# Chlorocebus sabaeus SAFB like transcription modulator (SLTM)

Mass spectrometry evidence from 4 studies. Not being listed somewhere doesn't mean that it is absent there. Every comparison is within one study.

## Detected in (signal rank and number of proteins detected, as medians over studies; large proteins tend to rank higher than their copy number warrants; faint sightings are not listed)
• Vero E6 cells [#930 of 5100 (2 studies, 450 to 1400)]
• Vero E6 cells (Chlorocebus sabaeus with Severe acute respiratory syndrome coronavirus 2) [#1000 of 4400 (3 studies, 430 to 1400)]
• COS-7 cells [#1900 of 7900 (1 study)]